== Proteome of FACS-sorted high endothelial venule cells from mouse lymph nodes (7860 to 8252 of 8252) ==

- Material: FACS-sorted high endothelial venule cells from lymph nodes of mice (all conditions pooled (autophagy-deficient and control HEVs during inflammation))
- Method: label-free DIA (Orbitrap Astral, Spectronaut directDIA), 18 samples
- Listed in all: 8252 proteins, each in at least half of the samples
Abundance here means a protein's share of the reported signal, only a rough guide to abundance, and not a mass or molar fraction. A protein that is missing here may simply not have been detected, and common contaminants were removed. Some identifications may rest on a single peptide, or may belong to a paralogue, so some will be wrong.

gene_name	accession	abundance (ppm)	detected_in
Herc1	E9PZP8	1.7	18/18
Rbis	Q0VG62	1.7	17/18
Ap4b1	Q9WV76	1.7	16/18
Il13ra1	O09030	1.7	15/18
Alg6	Q3TAE8	1.7	14/18
Chtf18	Q8BIW9	1.7	10/18
Tnfaip2	Q61333	1.7	15/18
Hps3	Q91VB4	1.7	14/18
Shkbp1	Q6P7W2	1.7	16/18
Higd1a	Q9JLR9	1.7	11/18
Arhgap21	Q6DFV3	1.7	16/18
Abl1	P00520	1.7	16/18
Tuft1	O08970	1.7	11/18
Tcf12	Q61286	1.7	16/18
Tmcc1	Q69ZZ6	1.7	16/18
Higd2a	Q9CQJ1	1.7	16/18
Usp46	P62069	1.7	18/18
Katnb1	Q8BG40	1.7	17/18
Zfp825	A0A1Y7VK00	1.6	15/18
Sec14l1	A8Y5H7	1.6	18/18
Cxadr	P97792	1.6	14/18
Nf1	Q04690	1.6	17/18
Brms1	Q99N20	1.6	13/18
Dpcd	Q8BPA8	1.6	17/18
Bag2	Q91YN9	1.6	12/18
Pigo	Q9JJI6	1.6	12/18
Rlim	Q9WTV7	1.6	16/18
Fbxo42	Q6PDJ6	1.6	14/18
Sirt4	Q8R216	1.6	14/18
Znf503	Q7TMA2	1.6	17/18
Gm50478	A0A494BB10	1.6	18/18
Lepr	P48356	1.6	15/18
Mtx3	D3YTP3	1.6	15/18
Foxo3	Q9WVH4	1.6	12/18
Lmod1	Q8BVA4	1.6	13/18
Ssh2	Q5SW75	1.6	18/18
Sgk1	Q9WVC6	1.6	11/18
Irf8	P23611	1.6	13/18
Arhgap30	Q640N3	1.6	15/18
Fgf2	P15655	1.6	10/18
Bcl2l2	P70345	1.6	10/18
Q3U595	Q3U595	1.6	11/18
Evi2b	Q8VD58	1.6	9/18
Lurap1l	Q8K2P1	1.6	14/18
Mief1	Q8BGV8	1.6	15/18
Pik3ap1	Q9EQ32	1.6	15/18
Usp40	Q8BWR4	1.6	17/18
Tmem164	Q6PHN7	1.6	12/18
Dpp4	P28843	1.6	15/18
Ttf2	Q5NC05	1.6	18/18
Znf276	Q8CE64	1.6	18/18
Ehbp1	Q69ZW3	1.6	18/18
Pias3	O54714	1.6	13/18
Sinhcaf	Q8C8M1	1.6	16/18
Ltbp1	Q8CG19	1.6	15/18
Entpd7	Q3TCT4	1.6	15/18
Dop1a	Q8BL99	1.6	18/18
Slc25a28	Q8R0Z5	1.6	15/18
Mid2	Q9QUS6	1.6	16/18
Bclaf3	A2AG58	1.6	15/18
Tmtc1	Q3UV71	1.6	15/18
Ctu1	Q99J10	1.6	13/18
Npr3	P70180	1.5	13/18
F12	Q80YC5	1.5	14/18
Dab1	P97318	1.5	11/18
Fgd3	O88842	1.5	11/18
Rnf168	Q80XJ2	1.5	15/18
Fam171a2	A2A699	1.5	14/18
Satb1	Q60611	1.5	10/18
Mctp1	E9PV86	1.5	11/18
Art3	Q8R2G4	1.5	10/18
Fpgs	P48760	1.5	10/18
C5ar2	Q8BW93	1.5	9/18
Acap1	Q8K2H4	1.5	16/18
C1rl	Q3UZ09	1.5	11/18
Trim27	Q62158	1.5	16/18
Dpt	Q9QZZ6	1.5	13/18
Zwilch	Q8R060	1.5	10/18
Cd247	P24161	1.5	12/18
Defa20	Q45VN2	1.5	10/18
Znf263	Q8CF60	1.5	16/18
Emilin1	Q99K41	1.5	13/18
Ipo13	Q8K0C1	1.5	16/18
Paip2	Q9D6V8	1.5	13/18
Slc25a44	Q8BGF9	1.5	12/18
Aurkb	O70126	1.5	10/18
Epcam	Q99JW5	1.5	14/18
Ezh2	Q61188	1.5	13/18
Glyctk	Q8QZY2	1.5	13/18
Mthfs	Q9D110	1.5	15/18
Pcgf5	Q3UK78	1.5	13/18
Aldh1a7	O35945	1.5	14/18
Ddx28	Q9CWT6	1.5	16/18
Pgf	P49764	1.5	9/18
Tk1	P04184	1.5	10/18
Itm2a	Q61500	1.5	12/18
Marchf6	Q6ZQ89	1.5	17/18
C1qtnf6	Q6IR41	1.5	11/18
Leng9	Q8BTN6	1.5	15/18
Ubxn2a	Q99KJ0	1.5	17/18
Synpo2	Q91YE8	1.5	15/18
Dok3	Q9QZK7	1.5	13/18
Ssuh2	Q8C3L1	1.5	11/18
Wrn	O09053	1.5	18/18
Slc35d2	Q762D5	1.4	9/18
Lnx2	Q91XL2	1.4	17/18
Zbtb45	Q52KG4	1.4	17/18
Cfp	P11680	1.4	16/18
Ncaph2	Q8BSP2	1.4	13/18
Dcaf6	Q9DC22	1.4	13/18
Znf24	Q91VN1	1.4	16/18
Btbd9	Q8C726	1.4	13/18
Pip5k1a	P70182	1.4	16/18
Fanci	Q8K368	1.4	10/18
Thsd7a	Q69ZU6	1.4	17/18
Prc1	Q99K43	1.4	12/18
Stard7	Q8R1R3	1.4	11/18
Poc1a	Q8JZX3	1.4	15/18
Klk1	P15947	1.4	9/18
Slc1a1	P51906	1.4	13/18
Fbxl7	Q5BJ29	1.4	16/18
Ormdl1	Q921I0	1.4	10/18
Dctd	Q8K2D6	1.4	9/18
Prmt9	Q3U3W5	1.4	14/18
Rnf115	Q9D0C1	1.4	13/18
Cd19	P25918	1.4	10/18
Nrip2	Q9JHR9	1.4	10/18
Nudt17	Q9CWD3	1.4	15/18
Naf1	Q3UMQ8	1.4	13/18
Wdfy2	Q8BUB4	1.4	13/18
Slc37a2	Q9WU81	1.4	13/18
Znf691	Q3TDE8	1.4	15/18
Notch2	O35516	1.4	18/18
Gja5	Q01231	1.4	12/18
Klhl20	Q8VCK5	1.4	13/18
Slc25a30	Q9CR58	1.4	13/18
Pla2g2d	Q9WVF6	1.4	15/18
Kif4	P33174	1.4	12/18
Acer3	Q9D099	1.4	14/18
Rrm2	P11157	1.3	10/18
Csnk1g2	Q8BVP5	1.3	14/18
Mtnap1	Q6PIX9	1.3	14/18
Zfp358	E9Q8M1	1.3	12/18
Midn	Q3TPJ7	1.3	17/18
Usb1	Q91W78	1.3	15/18
Meis2	P97367	1.3	11/18
Mmp9	P41245	1.3	13/18
Cyp4f3	Q99N16	1.3	14/18
Znf526	Q8BI66	1.3	17/18
Ubb/Ubc	P0CG49	1.3	12/18
Upf3a	Q3ULJ3	1.3	17/18
Gzma	P11032	1.3	12/18
Pop7	Q9DCH2	1.3	14/18
Cenpq	Q9CPQ5	1.3	12/18
Snrnp48	Q9D361	1.3	18/18
Pex2	P55098	1.3	12/18
Ube2e2	Q91W82	1.3	12/18
Skap1	Q3UUV5	1.3	12/18
Msh3	P13705	1.3	16/18
Rilpl2	Q99LE1	1.3	10/18
Trac	P01849	1.3	11/18
Pde5a	Q8CG03	1.3	17/18
Kif11	Q6P9P6	1.3	11/18
Plekhg2	Q6KAU7	1.3	15/18
Tanc2	A2A690	1.3	15/18
Znf746	Q3U133	1.3	13/18
Cadps2	Q8BYR5	1.3	13/18
Gins3	Q9CY94	1.3	15/18
Ckap2	Q3V1H1	1.3	12/18
Desi2	Q9D291	1.3	10/18
Snx24	Q9CRB0	1.3	10/18
Ddx19b	Q8R3C7	1.3	10/18
Rpusd3	Q14AI6	1.3	12/18
Itfg2	Q91WI7	1.3	17/18
Pwwp2b	E9Q9M8	1.3	13/18
Ap5s1	Q9D742	1.3	15/18
Gdap2	Q9DBL2	1.3	12/18
Cenps	Q9D084	1.3	11/18
Aven	Q9D9K3	1.3	17/18
Mknk1	O08605	1.3	13/18
Cadm3	Q99N28	1.3	13/18
Zfc3h1	B2RT41	1.3	15/18
Pecr	Q99MZ7	1.2	15/18
Atg101	Q9D8Z6	1.2	15/18
Pax2	P32114	1.2	13/18
Gins4	Q99LZ3	1.2	11/18
Znf513	Q6PD29	1.2	16/18
Shcbp1	Q9Z179	1.2	9/18
Mettl2	Q8BMK1	1.2	13/18
Slc35c1	Q8BLX4	1.2	9/18
Hdac8	Q8VH37	1.2	10/18
Cebpg	P53568	1.2	13/18
Kynu	Q9CXF0	1.2	10/18
Bmx	P97504	1.2	11/18
Prkab2	Q6PAM0	1.2	18/18
F11	Q91Y47	1.2	9/18
Tmem154	Q8C4Q9	1.2	12/18
Aqp5	Q9WTY4	1.2	12/18
Dgcr6	O35347	1.2	14/18
Frmd6	Q8C0V9	1.2	16/18
Ppip5k1	A2ARP1	1.2	15/18
Dock5	B2RY04	1.2	9/18
Micu3	Q9CTY5	1.2	13/18
Akr1b7	P21300	1.2	9/18
Znhit2	Q9QY66	1.2	13/18
Ptrh1	Q8BW00	1.2	12/18
Eapp	Q5BU09	1.1	11/18
Abcc5	Q9R1X5	1.1	17/18
Zbtb16	Q3UQ17	1.1	12/18
Cfap410	Q8C6G1	1.1	18/18
Cd2	P08920	1.1	12/18
Zc3h8	Q9JJ48	1.1	11/18
Inpp5e	Q9JII1	1.1	14/18
Tfdp2	Q64163	1.1	16/18
Rtn1	Q8K0T0	1.1	13/18
Slc29a3	Q99P65	1.1	13/18
Sema3g	Q4LFA9	1.1	12/18
Dok2	O70469	1.1	11/18
Tlr9	Q9EQU3	1.1	10/18
Apom	Q9Z1R3	1.1	18/18
Hmgn1	P18608	1.1	17/18
Rassf5	Q5EBH1	1.1	12/18
Smim1	P0C8K7	1.1	12/18
Jag1	Q9QXX0	1.1	15/18
Scgb1b27	Q91WB5	1.1	10/18
Fbxo21	Q8VDH1	1.1	11/18
Slc41a1	Q8BJA2	1.1	12/18
Flrt3	Q8BGT1	1.1	12/18
Scgb2b27	Q8R1E9	1.1	12/18
Rilp	Q5ND29	1.1	17/18
Cldn11	Q60771	1.1	11/18
Dnaaf9	Q7TT23	1.1	17/18
Znf629	Q6A085	1.1	17/18
Pja1	O55176	1.1	14/18
Abca9	Q8K449	1	10/18
Styxl2	Q148W8	1	14/18
Rspry1	Q8BVR6	1	14/18
Ighv1-64	A0A075B5X3	1	9/18
Dsn1	Q9CYC5	1	9/18
Efnb2	P52800	1	12/18
Clec6a	Q9JKF4	1	11/18
Sez6l2	Q4V9Z5	1	9/18
Kiaa1328	Q6NZK5	1	15/18
Spop	Q6ZWS8	1	9/18
Lrmda	Q9D9B4	1	11/18
Phf11b	B4XVQ1	1	17/18
Mmp2	P33434	1	12/18
Mmgt2	Q8R3L0	1	11/18
Snrnp35	Q9D384	1	10/18
Ptp4a1	Q63739	1	14/18
Ighv5-16	A0A075B5R0	1	12/18
Nell2	Q61220	0.99	12/18
Larp1b	F6U5V1	0.99	13/18
Mageh1	Q9NWG9	0.96	10/18
Dpf3	P58269	0.96	11/18
Pdcd2l	Q8C5N5	0.96	14/18
Timeless	Q9R1X4	0.96	12/18
Cnot6	Q8K3P5	0.96	13/18
Incenp	Q9WU62	0.95	12/18
Mllt10	O54826	0.95	16/18
Shroom1	Q5SX79	0.95	15/18
Slc36a1	Q8K4D3	0.95	13/18
Csf1	P07141	0.95	13/18
Cgrrf1	Q8BMJ7	0.94	15/18
Nus1	Q99LJ8	0.94	12/18
Mfsd3	Q5U419	0.93	10/18
Tgif1/Tgif2	P70284	0.93	10/18
Traf3ip3	Q8C0G2	0.93	13/18
Tnfrsf1b	P25119	0.93	11/18
Apba1	B2RUJ5	0.93	10/18
Znf654	Q9DAU9	0.92	16/18
Dapp1	Q9QXT1	0.91	9/18
B3galnt1	Q920V1	0.91	12/18
Gpbp1	Q6NXH3	0.9	11/18
Rnasel	Q05921	0.9	15/18
Rhod	P97348	0.89	12/18
Wdr24	Q8CFJ9	0.89	13/18
Prr30	Q9D9B7	0.87	9/18
Ift25	Q9D6H2	0.87	9/18
Alas1	Q8VC19	0.87	11/18
Cip2a	Q8BWY9	0.87	10/18
Blnk	Q9QUN3	0.87	9/18
Art4	Q9CRA0	0.86	9/18
Chdh	Q8BJ64	0.85	12/18
Fcho1	Q8K285	0.85	13/18
Card6	E9PWH2	0.85	14/18
Kptn	Q8VCX6	0.84	13/18
Plekhf1	Q3TB82	0.84	9/18
Parp16	Q7TMM8	0.84	9/18
L3mbtl2	P59178	0.83	11/18
Sec61a2	Q9JLR1	0.83	12/18
Fastkd5	Q7TMV3	0.83	10/18
Ercc6l	Q8BHK9	0.83	9/18
Reep1	Q8BGH4	0.82	11/18
Pou2af1	Q64693	0.82	11/18
Mfng	O09008	0.82	9/18
Abcc10	Q8R4P9	0.82	14/18
Acan	Q61282	0.81	10/18
Ptbp2	Q91Z31	0.81	11/18
Slc10a7	Q5PT53	0.8	10/18
Pi4k2b	Q8CBQ5	0.8	12/18
Lrrc8b	Q5DU41	0.8	11/18
Runx1	Q03347	0.8	10/18
Ift27	Q9D0P8	0.8	11/18
Cyp2e1	Q05421	0.79	11/18
Atr	Q9JKK8	0.79	10/18
Def8	Q99J78	0.79	14/18
Znf428	Q8C1M2	0.79	9/18
Ighv1-22	A0A075B5U7	0.77	10/18
Iqcj-Schip1/Schip1	A0A088MLT8	0.77	11/18
Ift81	O35594	0.77	12/18
Tnnt3	Q9QZ47	0.77	9/18
C1ql2	Q8CFR0	0.76	9/18
Q8BGC1	Q8BGC1	0.76	9/18
Plekhm2	Q80TQ5	0.75	16/18
Serpinb8	O08800	0.74	12/18
Sphk1	Q8CI15	0.74	11/18
Plat	P11214	0.73	12/18
Sp4	Q62445	0.73	12/18
Zdhhc4	Q9D6H5	0.73	15/18
Lfng	O09010	0.73	11/18
Slc43a2	Q8CGA3	0.73	11/18
Tpx2	A2APB8	0.72	9/18
Bhlha15	Q9QYC3	0.72	10/18
Tpsb2	P21845	0.7	9/18
Zdhhc12	Q8VC90	0.7	9/18
Pclaf	Q9CQX4	0.7	10/18
Epb41l1	Q9Z2H5	0.7	10/18
Gramd1b	Q80TI0	0.7	13/18
Pla2r1	Q62028	0.7	10/18
Btla	Q7TSA3	0.7	10/18
Lztr1	Q9CQ33	0.7	14/18
Pdss2	Q33DR3	0.69	9/18
Usp32	F8VPZ3	0.69	12/18
Zfp57	Q8C6P8	0.69	12/18
Fem1al/Fem1aa	Q8C0T1	0.69	12/18
Eef1akmt4-Ece2/Eef1akmt4	P0DPD9	0.68	9/18
Tfb1m	Q8JZM0	0.68	11/18
Itpk1	Q8BYN3	0.67	12/18
Secisbp2	Q3U1C4	0.67	14/18
Ctsw	P56203	0.67	9/18
Itgb1bp1	O35671	0.66	9/18
Svip	Q3UZP4	0.64	10/18
Cdca7l	Q922M5	0.64	12/18
Epb41l5	Q8BGS1	0.63	10/18
Pycr1	Q922W5	0.63	10/18
Ifrd1	P19182	0.62	13/18
Gnb1l	Q9EQ15	0.61	9/18
Tgfa	P48030	0.6	9/18
Arap2	Q8BZ05	0.6	11/18
Six5	P70178	0.6	12/18
Ccnt2	Q7TQK0	0.6	14/18
Zfp715	G3X9T1	0.6	10/18
H2-Oa	Q9QWV1	0.6	9/18
Rfng	O09009	0.6	9/18
E2f3	O35261	0.59	11/18
Ccl21b/Ccl21c	P86792	0.58	11/18
Tatdn2	B7ZNL9	0.57	10/18
Tcaf1	Q8BNE1	0.55	14/18
Gm45871	A0A1B0GRI9	0.55	13/18
Aurka	P97477	0.55	10/18
Aloxe3	Q9WV07	0.55	9/18
Gpt2	Q8BGT5	0.55	11/18
Ano8	Q6PB70	0.55	16/18
Elmo3	Q8BYZ7	0.55	11/18
Relt	Q8BX43	0.54	9/18
Riok2	Q9CQS5	0.51	9/18
Antxr1	Q9CZ52	0.5	11/18
Ighv2-9-1	A0A075B697	0.5	9/18
Shq1	Q7TMX5	0.49	9/18
Acap3	Q6NXL5	0.49	9/18
Ighv1-77	A0A0B4J1M0	0.48	9/18
DSCC1	Q14AI0	0.48	9/18
TMEM229B	Q8BFQ2	0.48	9/18
9130019O22Rik	G3X941	0.47	11/18
Rfxank	Q9Z205	0.47	11/18
Rasgef1a	A6H650	0.45	9/18
Tmem71	Q149F5	0.45	12/18
Zfp97	E9PZP6	0.44	10/18
Ncoa1	P70365	0.44	9/18
Ahsp	Q9CY02	0.42	9/18
Tex30	Q3TUU5	0.38	10/18
Znf672	Q99LH4	0.35	12/18
Fem1b	Q9Z2G0	0.34	10/18
Ice2	Q3UZ18	0.32	10/18
Znf436	Q8BPP0	0.29	12/18
Pcgf2	P23798	0.28	10/18
Hbb-b1	P02088	0.27	10/18
Top1mt	Q8R4U6	0.27	11/18
Apoc2	Q05020	0.27	9/18
Trim23	Q8BGX0	0.27	10/18
Pcdh19	Q80TF3	0.26	13/18
Hmces	Q8R1M0	0.24	9/18